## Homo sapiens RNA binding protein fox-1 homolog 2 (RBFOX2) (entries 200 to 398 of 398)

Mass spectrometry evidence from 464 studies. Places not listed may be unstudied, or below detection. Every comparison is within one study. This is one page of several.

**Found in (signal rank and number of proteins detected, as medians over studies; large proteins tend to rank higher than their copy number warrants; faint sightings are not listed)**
- TT cells — rank 3900 of 8100 (1 study)
- cholangiocytes — rank 3800 of 7500 (1 study)
- SCaBER cells — rank 3200 of 5400 (1 study)
- BT40 cells — rank 3000 of 4600 (1 study)
- MDA-MB-468 cells — rank 4100 of 8800 (2 studies, 3900 to 4300)
- fibroblasts (Homo sapiens with Murine respirovirus) — rank 3800 of 7300 (1 study)
- MIA PaCa-2 cells — rank 3600 of 6800 (5 studies, 2800 to 3900)
- stem cell-derived cerebral organoids — rank 3300 of 5600 (1 study)
- T47D cells — rank 3000 of 4800 (1 study)
- skin fibroblasts — rank 3100 of 5100 (4 studies, 2600 to 3300)
- MEG-01 cells — rank 3800 of 7300 (2 studies, 3500 to 4100)
- KGN cells — rank 2800 of 4100 (1 study)
- AGS cells — rank 3600 of 6400 (2 studies, 3400 to 3700)
- HFFF2 cells (Homo sapiens with Human betaherpesvirus 5) — rank 3700 of 6800 (1 study)
- A375R cells — rank 3300 of 5600 (1 study)
- fibroblasts (Homo sapiens with human cytomegalovirus) — rank 3600 of 6600 (1 study)
- BT-549 cells — rank 3500 of 6100 (2 studies, 2800 to 4200)
- MelJuSo cells — rank 3600 of 6700 (1 study)
- SUM159PT cells — rank 3600 of 6400 (2 studies, 2900 to 4200)
- BT-20 cells — rank 4000 of 8100 (1 study)
- adrenal gland — rank 3700 of 6900 (2 studies, 3000 to 4500)
- SK-OV-3 cells — rank 3200 of 4900 (1 study)
- neural stem cells — rank 4100 of 8400 (2 studies, 1700 to 6500)
- OVCAR-8 cells — rank 3600 of 6000 (1 study)
- A549 cells (Homo sapiens with Simian adenovirus Y25 with Severe acute respiratory syndrome coronavirus 2) — rank 3700 of 6400 (1 study)
- pericytes (Homo sapiens with Severe acute respiratory syndrome coronavirus 2) — rank 3700 of 6500 (1 study)
- proximal tubular epithelial cells — rank 3700 of 6400 (1 study)
- A549 cells — rank 4000 of 7300 (13 studies, middle half 3400 to 4700)
- IGROV1 cells — rank 3300 of 5200 (1 study)
- HEK293T cells (Homo sapiens with Severe acute respiratory syndrome coronavirus 2) — rank 3400 of 5200 (1 study)
- Caco-2 cells — rank 3600 of 5900 (2 studies, 2800 to 4300)
- breast tumor — rank 3800 of 6700 (1 study)
- pericytes — rank 3800 of 6500 (1 study)
- SEM cells — rank 4200 of 8100 (1 study)
- KURAMOCHI cells — rank 3300 of 5100 (1 study)
- K562 cells — rank 4000 of 7500 (9 studies, middle half 3400 to 4300)
- pericytes (Homo sapiens with Human immunodeficiency virus 1 with Severe acute respiratory syndrome coronavirus 2) — rank 3800 of 6500 (1 study)
- osteosarcoma cells — rank 4000 of 7100 (1 study)
- NCI-H660 cells — rank 4600 of 9500 (1 study)
- hepatocytes — rank 3400 of 5100 (1 study)
- LNCaP cells — rank 3800 of 6400 (4 studies, 3400 to 3900)
- MCF-7 cells — rank 4100 of 7400 (7 studies, 3000 to 5100)
- pancreas — rank 3800 of 6200 (1 study)
- ovarian tumor — rank 4300 of 8100 (2 studies, 4100 to 4500)
- MEL202 R625G-DEG cells — rank 4200 of 7900 (1 study)
- BLM cells — rank 4200 of 7700 (1 study)
- LGG275 astrocytoma cells — rank 3500 of 5300 (1 study)
- RPE1 cells — rank 3400 of 5100 (2 studies, 3200 to 3700)
- giant cell tumor of bone cells — rank 4000 of 7000 (1 study)
- iPSC-derived astrocytes (Homo sapiens with JC polyomavirus) — rank 4200 of 7600 (1 study)
- Calu-3 cells — rank 4200 of 7400 (2 studies, 4000 to 4400)
- colorectal tumor — rank 4800 of 10000 (1 study)
- DKFZ-BT66 cells — rank 3700 of 5700 (1 study)
- pluripotent stem cells — rank 3700 of 5600 (1 study)
- 1BR3-hTERT cells — rank 4200 of 7400 (1 study)
- HFFF-TERT fibroblasts (Homo sapiens with human cytomegalovirus) — rank 3800 of 5800 (1 study)
- OCI-Ly1 cells — rank 4400 of 7900 (1 study)
- Calu-3 cells (Homo sapiens with Severe acute respiratory syndrome coronavirus 2) — rank 4300 of 7400 (3 studies, 4200 to 4600)
- lung — rank 4700 of 8800 (3 studies, 3200 to 7300)
- SW620 cells — rank 4100 of 6700 (2 studies, 3700 to 4400)
- head and neck squamous cell carcinoma tumor — rank 4800 of 9200 (1 study)
- iPSC-derived neural cells — rank 4600 of 8300 (1 study)
- Ishikawa cells — rank 4200 of 6800 (1 study)
- breast — rank 4400 of 7300 (1 study)
- embryoid bodies — rank 4400 of 7200 (1 study)
- organotypic epidermis — rank 4200 of 6700 (1 study)
- HUVEC-CS cells — rank 4000 of 5900 (1 study)
- NCI-H292 cells — rank 4000 of 6000 (1 study)
- MDA-MB-231-LM2 cells — rank 3900 of 5600 (1 study)
- iPSC-derived neuronal cells — rank 4600 of 7600 (1 study)
- SK-MEL-2 cells — rank 4800 of 8000 (1 study)
- kidney — rank 4300 of 6400 (1 study)
- HFFF-TERT fibroblasts (Homo sapiens with Human betaherpesvirus 5) — rank 4500 of 7000 (2 studies, 4300 to 4700)
- LM2 cells — rank 4600 of 7400 (1 study)
- HaCaT cells (Homo sapiens with Human alphaherpesvirus 1) — rank 4400 of 6600 (1 study)
- ARPE-19 cells — rank 5000 of 8300 (1 study)
- NALM-6 cells — rank 5000 of 8100 (1 study)
- colon goblet cells — rank 4600 of 6800 (1 study)
- renal proximal tubular epithelial cells — rank 4800 of 7500 (1 study)
- skin organoid epidermis — rank 4700 of 7100 (1 study)
- renal proximal tubular epithelial cells (Homo sapiens with BK polyomavirus) — rank 4900 of 7500 (1 study)
- K029A cells — rank 4600 of 6600 (1 study)
- osteoblasts — rank 4800 of 7100 (1 study)
- U937 cells — rank 4900 of 7300 (1 study)
- A549 cells (Homo sapiens with Influenza A virus) — rank 5400 of 8800 (2 studies, 4600 to 6200)
- urothelial cells — rank 5000 of 7500 (1 study)
- LP-1 cells — rank 5400 of 8100 (1 study)
- OPM-2 cells — rank 5400 of 8100 (1 study)
- urothelial cells (Homo sapiens with BK polyomavirus) — rank 5200 of 7500 (1 study)
- Jurkat cells — rank 5400 of 8000 (2 studies, 5200 to 5600)
- SW1463 cells — rank 5900 of 8600 (1 study)

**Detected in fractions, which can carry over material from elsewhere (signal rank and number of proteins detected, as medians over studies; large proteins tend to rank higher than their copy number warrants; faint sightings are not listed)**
- HEK293F cells, nucleus — rank 660 of 5100 (1 study)
- foreskin fibroblasts, nucleus — rank 800 of 4500 (1 study)
- U2OS cells, chromatin — rank 870 of 4400 (2 studies, 570 to 1200)
- HEK293 cells, polysome fractions 11-20 — rank 640 of 2300 (1 study)
- HEK293 cells, Sarkosyl-soluble fraction — rank 840 of 3300 (1 study)
- H1299 cells, nuclear inclusions — rank 860 of 3300 (1 study)
- fibroblasts, nucleus (Homo sapiens with Murine respirovirus) — rank 1400 of 6600 (1 study)
- fibroblasts, nucleus — rank 1400 of 6600 (1 study)
- cerebral cortex, microvessels — rank 1700 of 6100 (1 study)

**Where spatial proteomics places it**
- nucleus — U2OS cells, NCI-H1568 cells, NCI-H2009 cells, NCI-H727 cells, Flp-In 293 cells, liver, SGBS adipocytes, SGBS preadipocytes, CFBE41o- cells

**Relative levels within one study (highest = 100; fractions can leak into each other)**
- bone cancer cell lines 100, autonomic ganglia cancer cell lines 69, endometrium cancer cell lines 61, soft tissue cancer cell lines 54, down to haematopoietic and lymphoid cancer cell lines 17
- hepatic stellate cells 100, liver sinusoidal endothelial cells 94, hepatocytes 18
- foreskin fibroblasts 100, embryoid bodies 51, induced pluripotent stem cells 50
- RKO cells 100, induced pluripotent stem cells 48, HT-29 cells 24
- RPMI-7951 cells 100, SK-MEL-1 cells 69, A375 cells 66, G-361 cells 53, down to SH-4 cells 25
- SEM cells 100, ALL-PO cells 99, MN-60 cells 92, 697 cells 84, down to NALL-1 cells 30
- SK-N-AS cells 100, HEK293T cells 89, CAL-33 cells 82, Jurkat cells 15
- HLF cells 100, HLE cells 76, SNU-182 cells 70, PH5CH hepatocytes 64, down to Hep3B cells 29
- LPS141 cells 100, NCI-H1975 cells 87, NCI-H2030 cells 77, SK-MEL-147 cells 77, down to Jurkat cells 16
- HLF cells 100, HLE cells 77, PH5CM-LTb1 cells 72, PH5CH-LTm cells 71, down to Hep3B cells 29
- A2780 cells 100, ES-2 cells 59, SK-OV-3 cells 55, JHOC-5 cells 54, down to OVSAHO cells 28
- fractions of neural stem cells: nucleus 100, whole 32, cytosol 29

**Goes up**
- human acute myeloid leukaemia cells | TGS1 knockdown vs control shRNA | 1.7× (n=3)
- cortical neurons differentiated from human induced pluripotent stem cells vs neural progenitor cells differentiated from human induced pluripotent stem cells | neurons vs neural progenitor cells | 1.7× (n=6)
- 10-week cortical organoids differentiated from human induced pluripotent stem cells vs human induced pluripotent stem cells (UCLiOO017-A-1 line) | cortical organoids (IDMA medium) vs undifferentiated iPSCs | 1.6× (n=3)
- human HEK293T cells | cPDS vs untreated | 1.7× (n=5)
- H9 human embryonic stem cells differentiating into induced neurons by NGN2 induction | day 8 vs day 0 of neuronal differentiation | 1.4× (n=2)
- H9 human embryonic stem cells differentiating into induced neurons by NGN2 induction | day 10 vs day 0 of neuronal differentiation | 1.6× (n=2)
- H9 human embryonic stem cells differentiating into induced neurons by NGN2 induction | day 12 vs day 0 of neuronal differentiation | 1.7× (n=2)
- human iPSC-derived NGN2-induced glial-free excitatory neurons (igNeurons) differentiated from iPSCs | 9 days of differentiation vs undifferentiated iPSCs | 1.9× (n=3)
- human iPSC-derived cells carrying doxycycline-inducible NGN2, cultured feeder-free | day 7 of neuronal induction vs undifferentiated iPSCs | 2.4× (n=3)
- human iPSC-derived cells carrying doxycycline-inducible NGN2, cultured feeder-free | day 14 of neuronal induction vs undifferentiated iPSCs | 2.2× (n=3)
- human induced pluripotent stem cells 201B7 vs human dermal fibroblasts HDF1388 in culture | iPSC 201B7 vs parental dermal fibroblasts | 1.6× (n=3)
- human Ff-I01 iPSCs differentiated into hepatocyte-like cells in 2D culture | day 7 of differentiation vs day 0 iPSCs | 1.5× (n=3)
- immortalized human KM155C25 skeletal muscle satellite cells | differentiation day 2 (48 h) vs proliferating myoblasts (day -1) | 1.4× (n=3)
- immortalized human KM155C25 skeletal muscle satellite cells | differentiation day 3 (72 h) vs proliferating myoblasts (day -1) | 1.6× (n=3)
- immortalized human KM155C25 skeletal muscle satellite cells | differentiation day 4 (96 h) vs proliferating myoblasts (day -1) | 1.4× (n=3)
- human LNCaP prostate cancer cells vs human RWPE-1 benign prostate epithelial cells | LNCaP prostate cancer cells vs benign RWPE-1 cells, both in MEM | 1.5× (n=3)
- human LUHMES cells differentiated towards neurons in culture | day 15 of differentiation vs day 0, wild type | 2× (n=3)
- human MM.1S multiple myeloma cells | YKL-06-102 (24 h) vs DMSO | 1.4× (n=2)
- human PC3 prostate cancer cells vs human RWPE-1 benign prostate epithelial cells | PC3 prostate cancer cells vs benign RWPE-1 cells, both in MEM | 2.1× (n=3)
- formalin-fixed paraffin-embedded soft tissue sarcoma tumours from patients | leiomyosarcoma vs undifferentiated pleomorphic sarcoma | 2× (n=10)

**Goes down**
- human A375 melanoma cells | CR-1-31-B (10 nM, 36 h) vs DMSO | 1.7× (n=4)
- BRAF-inhibitor-resistant human A375R melanoma cells selected with PLX4032 | CR-1-31-B (10 nM, 36 h) vs DMSO | 1.8× (n=4)
- brain organoids derived from human induced pluripotent stem cells | prototypic OROV BeAn infection vs mock | 2× (n=3)
- brain organoids derived from human induced pluripotent stem cells | novel reassortant OROV infection vs mock | 2.2× (n=3)
- differentiated epithelial cells of human colon organoids grown in vitro vs stem cells of human colon organoids grown in vitro | differentiated cells vs stem cells | 1.6× (n=3)
- adipocytes differentiated in culture from stromal vascular fraction cells of human subcutaneous adipose tissue | rosiglitazone vs solvent control | 1.9× (n=7)
- human HEK293 wild-type cells | hypoxia (1% O2, 1 week) vs normoxia (21% O2) | 1.5× (n=3)
- human HEK293T cells | MLN4924 vs DMSO in cysteine-free medium | 1.5× (n=4)
- human iPSC-derived NGN2-induced glial-free excitatory neurons (igNeurons) differentiated from iPSCs | day 40 neurons vs undifferentiated iPSCs | 1.6× (n=3)
- human iPSC-derived (KOLF2.1J) neurons differentiated for 21 days | H1N1 (MOI 5, 5 days) vs mock infection | 1.6× (n=3)
- human iPSC-derived (KOLF2.1J) neurons differentiated for 21 days | HSV-1 (MOI 0.1, 5 days) vs mock infection | 1.6× (n=3)
- human Ff-I01 iPSCs differentiated into hepatocyte-like cells in 2D culture | day 21 of differentiation vs day 0 iPSCs | 1.9× (n=3)
- human LNCaP cells grown in charcoal-stripped serum medium | 10 nM R1881 vs ethanol vehicle | 1.8× (n=3)
- human MCF-7 breast cancer cells FACS-sorted from 3D spheroids | co-culture with neural progenitor cells vs spheroids alone | 1.3× (n=4)
- human MDA-MB-231 breast cancer cells | palbociclib (7 days) vs DMSO, in serum-containing medium | 1.6× (n=2)
- human MDA-MB-231 breast cancer cells | palbociclib (7 days) vs DMSO, serum-free medium for the last 24 h | 1.6× (n=3)
- human MDA-MB-231 breast cancer cells | actinomycin D (18 h) vs untreated | 1.5× (n=5)
- human MDA-MB-231 triple-negative breast cancer cells | radioresistant vs parental (radiosensitive) | 6.5× (n=3)
- pancreatic cells differentiated in vitro from human embryonic stem cell line HUES8 | day 59 duct-like organoids vs day 13 pancreatic progenitors | 1.6× (n=3)
- human PaTu-8902 pancreatic cancer cells | 5 uM brequinar (7 days) vs DMSO | 1.3× (n=3)
- human ReNcell neural stem cells differentiated into neurons | day 3 vs day 0 of neuronal induction, 2D culture | 1.4× (n=2)
- human ReNcell neural stem cells differentiated into neurons | day 8 vs day 0 of neuronal induction, 2D culture | 2.1× (n=2)
- human ReNcell neural stem cells differentiated into neurons | day 18 vs day 0 of neuronal induction, 2D culture | 2.1× (n=2)
- human ReNcell neural stem cells differentiated into neurons | day 8 vs day 0 of neuronal induction, 3D culture | 1.6× (n=2)
- human ReNcell neural stem cells differentiated into neurons | day 18 vs day 0 of neuronal induction, 3D culture | 1.8× (n=2)
- in vitro differentiated human SGBS adipocytes | 10 µM TBBPS vs DMSO (4 days) | 1.5× (n=4)
- in vitro differentiated human SGBS adipocytes | rosiglitazone vs DMSO (8 days) | 1.5× (n=3)
- in vitro differentiated human SGBS adipocytes | 10 µM TCBPS vs DMSO (8 days) | 1.6× (n=4)
- human WI-38 fibroblast cells | aging vs control | 2.2×

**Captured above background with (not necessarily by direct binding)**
- anti-FLAG pull-downs from human CHLA-266 atypical teratoid rhabdoid tumor cells | 3xFLAG-AMBRA1 pull-down vs 3xFLAG alone, both with pevonedistat | 2.1× (n=5)
- RNA pull-downs from nuclear extract of human cultured cells | modified AMANZI A RNA pull-down vs sense control RNA pull-down | 2.4× (n=3)
- RNA pull-downs from nuclear extract of human cultured cells | unmodified AMANZI A RNA pull-down vs sense control RNA pull-down | 3.3× (n=3)
- RNA pull-downs from nuclear extract of human cultured cells | AMANZI G RNA pull-down vs sense control RNA pull-down | 2.1× (n=3)
- anti-CK1α immunoprecipitates from human cultured cells | wild-type (0 h) CK1α pull-down vs CK1α knockout | 2.2× (n=4)
- anti-CK1α immunoprecipitates from human cultured cells | wild-type (2 h) CK1α pull-down vs CK1α knockout | 2.2× (n=4)
- anti-EZH2 pull-downs from human DIPG007 diffuse midline glioma cells vs anti-IgG control pull-downs from human DIPG007 diffuse midline glioma cells | EZH2 pull-down vs IgG control | 4.6× (n=3)
- anti-RING1B pull-downs from human fibroblasts vs anti-IgG pull-downs from human fibroblasts | RING1B pull-down vs IgG control, cycling cells | quantified only in Cycling RING1B (n=3)
- lncRNA RAP-MS pull-downs from human foreskin fibroblasts lytically infected with HCMV Toledo | RNA1.2 sense probe vs antisense probe | quantified only in RNA1.2 sense (n=2)
- lncRNA RAP-MS pull-downs from human foreskin fibroblasts lytically infected with HCMV Toledo | RNA4.9 sense probe vs antisense probe | quantified only in RNA4.9 sense (n=2)
- anti-FLAG pull-downs from human Flp-In T-REx HEK293 cells inducibly expressing V5-FLAG-tagged GCase or empty vector | wild-type GCase pull-down vs empty vector control | 4.9× (n=2)
- anti-FLAG pull-downs from human Flp-In T-REx HEK293 cells inducibly expressing V5-FLAG-tagged GCase or empty vector | E326K GCase pull-down vs empty vector control | 4.7× (n=2)
- anti-FLAG pull-downs from human Flp-In T-REx HEK293 cells inducibly expressing V5-FLAG-tagged GCase or empty vector | L444P GCase pull-down vs empty vector control | 4.4× (n=2)
- anti-FLAG pull-downs from human Flp-In T-REx HEK-293 cells expressing BirA-FLAG-GATAD1 | wild-type GATAD1 pull-down vs non-induced control | 2.9× (n=3)
- anti-FLAG pull-downs from human Flp-In T-REx HEK-293 cells expressing BirA-FLAG-GATAD1 | GATAD1 S102A pull-down vs non-induced control | 2.5× (n=3)
- Halo-tag affinity purifications from transiently transfected human 293T cells | Halo-SAP25 1-200 pull-down vs Halo alone | quantified only in SAP25 1-200 (n=2)
- Strep-Tactin pull-downs from human HEK293T cell lysate | ubiquitin pull-down vs empty beads | 4.3× (n=3)
- streptavidin pull-downs of biotinylated proteins from human HEK293T cells expressing BioID-Myc constructs | BioID-Myc-EYA4 pull-down vs BioID-Myc alone | 3.8× (n=4)
- anti-Flag pull-downs from human HEK293T cells | Flag-p62 pull-down vs empty vector pull-down | 6.6× (n=3)
- anti-HA pull-downs from human HT29 colorectal cancer cells with doxycycline-induced transgene | POU5F1B-HA pull-down vs GFP control | 2.2× (n=3)
- streptavidin pull-downs of biotinylated proteins from human MCF-10A breast epithelial cells stably expressing BioID fusions | NEK5-BioID pull-down vs empty-vector BioID | quantified only in NEK5-BioID (n=3)
- streptavidin pull-downs of biotinylated proteins from human MRC-5/hTERT lung fibroblasts expressing TurboID fusions | STAT1-TurboID vs TurboID-GFP, no IFN-α2 | quantified only in STAT1 0 min (n=3)
- streptavidin pull-downs of biotinylated proteins from human MRC-5/hTERT lung fibroblasts expressing TurboID fusions | STAT1-TurboID vs TurboID-GFP, both with IFN-α2 for 20 min | quantified only in STAT1 20 min (n=3)

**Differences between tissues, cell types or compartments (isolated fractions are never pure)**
- Homo sapiens | cancer-associated fibroblasts vs cancer cell lines | 1.8× higher (n=3)
- Homo sapiens cultured cells | nucleus vs cytoplasm in mock-infected cells | 35× higher (n=4)
- Homo sapiens | cultured fibroblasts vs cultured keratinocytes | 2.2× higher (n=5)
- Homo sapiens | fibroblasts vs iPSCs | 2× higher (n=3)
- Homo sapiens foreskin fibroblasts | nuclear vs cytoplasmic fraction, mock-infected | 8.6× higher (n=3)
- Homo sapiens HEK293F cells | nuclear fraction vs cytoplasmic fraction | 13× higher (n=4)
- Homo sapiens | HT-29 cells vs iPSCs | 1.9× lower (n=3)
- Homo sapiens iPSC-derived cortical neurons | neurites vs somata, wild-type ZNF804A | 1.9× lower (n=5)
- sorted cells of the IDH1-mutant astrocytoma-derived line LGG275 after growth factor withdrawal | CD44-negative GLAST-negative oligodendrocyte-like cells vs CD44-positive GLAST-positive astrocyte-like cells | 3.4× higher (n=3)
- Homo sapiens | liver sinusoidal endothelial cells vs hepatocytes | 4.1× higher (n=3)
- human neural stem cells | nucleus vs whole cell input | 3× higher (n=4)
- human neural stem cells | nucleus vs cytosol | 2.9× higher (n=4)
- Homo sapiens | RKO cells vs iPSCs | 2.1× higher (n=3)

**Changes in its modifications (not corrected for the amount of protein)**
- T7 phosphorylation (O43251): human cardiac myocytes (HCM) in culture | 10% serum (10 min) vs untreated | 12× higher (n=4)